Cricetulus griseus Hmgn5 High mobility group nucleosome binding domain 5

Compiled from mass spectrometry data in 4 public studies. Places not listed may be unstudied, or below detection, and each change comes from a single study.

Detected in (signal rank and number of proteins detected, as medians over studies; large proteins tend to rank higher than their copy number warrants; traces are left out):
CHO-K1 cells [no. 1000 of 4400 (3 studies, 250 to 1800)]
CHO-K1GS cells [no. 1200 of 4700 (1 study)]

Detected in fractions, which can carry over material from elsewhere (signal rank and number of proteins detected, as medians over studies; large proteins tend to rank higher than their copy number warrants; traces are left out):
CHO cells, culture medium [no. 250 of 1400 (1 study)]